Proteins captured by a tubulin-binding photo-affinity probe versus vehicle in human HL-60 leukaemia cells

Human HL-60 acute myeloid leukaemia cells were treated briefly with a photo-affinity probe derived from a compound that drives leukaemia cell differentiation, or with DMSO vehicle, then UV-irradiated to crosslink the probe to the proteins it touches. After lysis, an alkyne handle on the probe was clicked to a biotin tag and the labelled proteins were pulled down on NeutrAvidin beads. Proteins enriched over the vehicle pull-down are candidate binders of the compound, which the study identifies as an anti-mitotic tubulin disruptor.

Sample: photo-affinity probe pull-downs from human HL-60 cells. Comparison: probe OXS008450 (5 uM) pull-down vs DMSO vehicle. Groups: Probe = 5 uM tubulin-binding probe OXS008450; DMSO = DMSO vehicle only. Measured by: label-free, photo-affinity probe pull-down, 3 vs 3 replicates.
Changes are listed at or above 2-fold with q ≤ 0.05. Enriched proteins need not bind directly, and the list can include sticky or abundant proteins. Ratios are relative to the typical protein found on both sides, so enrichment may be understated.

Of 172 proteins tested, 51 were enriched.

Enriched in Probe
gene	fold	consistent_replicates	q
VDAC2	33×	3/3	9e-05
PRKDC	9.6×	3/3	0.0003
FUBP1	5.8×	3/3	0.003
KHSRP	4.9×	3/3	0.0005
MPO	4.2×	3/3	0.0003
PDIA3	3.8×	3/3	0.01
TUBB/TUBB2B/TUBB2A	3.4×	3/3	0.0003
LRPPRC	3.4×	3/3	0.005
TMX1	3.3×	3/3	0.02
PHGDH	3.1×	3/3	0.04
P4HB	3.1×	3/3	0.002
HMGCS1	3×	3/3	0.006
LCP1	2.2×	3/3	0.02
TRIM28	2.1×	3/3	0.02

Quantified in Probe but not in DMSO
gene	replicates_detected
VDAC1	3/3
TOMM22	3/3
TFRC	3/3
HADHA	3/3
RPLP1	3/3
ATP2A2	3/3
GPI	3/3
SLC25A3	3/3
HMOX2	3/3
RPN1	3/3
TUBB4B/TUBB4A	3/3
PDIA6	3/3
MTCH2	3/3
PRDX6	3/3
TMPO	3/3
RTN4	3/3
IMMT	3/3
FDFT1	3/3
DCTPP1	3/3
ITGB2	3/3
MYADM	3/3
VAT1	3/3
ATIC	3/3
PNP	3/3
PSMA5	3/3
PGD	3/3
CPT1A	3/3
SRPRB	3/3
OCIAD1	3/3
CTSD	3/3
IPO5	3/3
ACTR3	3/3
ATP5F1B	3/3
SCCPDH	3/3
SLC25A6/SLC25A4	3/3
HSD17B10	3/3
RAB7A	3/3

Beta-tubulin isoforms are enriched, alongside many mitochondrial outer-membrane and ER proteins such as VDAC1, VDAC2, TOMM22, MTCH2, PDIA3, P4HB, PDIA6 and RPN1. Photo-affinity probes often label abundant membrane proteins non-specifically, so enrichment alone does not prove specific binding; competition with excess parent compound is the stronger test.